== TGGT1_278365 Toxoplasma gondii family A protein in Toxoplasma gondii ==

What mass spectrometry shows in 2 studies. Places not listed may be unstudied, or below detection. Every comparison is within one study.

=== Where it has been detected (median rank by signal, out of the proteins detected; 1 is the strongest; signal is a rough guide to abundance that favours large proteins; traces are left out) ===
• tachyzoites  #2200 of 4400 (1 study)

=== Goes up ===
• 1% oxygen vs 21% oxygen, in parasites with wild-type TgPRO, in Toxoplasma gondii tachyzoites (RH dKU80 background) complemented with TgPRO, grown in human fibroblasts and isolated: 1.6× (n=3)
• 1% oxygen vs 21% oxygen, in parasites with RNA-binding-deficient TgPRO mutant, in Toxoplasma gondii tachyzoites (RH dKU80 background) complemented with TgPRO, grown in human fibroblasts and isolated: 1.5× (n=3)